## Large ribosomal subunit protein uL14c (rpl14), Phaeodactylum tricornutum

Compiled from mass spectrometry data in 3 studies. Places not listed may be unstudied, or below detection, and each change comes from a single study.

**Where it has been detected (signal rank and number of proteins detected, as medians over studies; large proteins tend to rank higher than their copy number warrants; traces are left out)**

cultured cells	#360 of 3800 (3 studies, 200 to 700)
cultured cells (Phaeodactylum tricornutum with Rhodophyticola sp.)	#710 of 4600 (1 study)
cultured cells (Phaeodactylum tricornutum with Marinobacter sp.)	#690 of 4300 (1 study)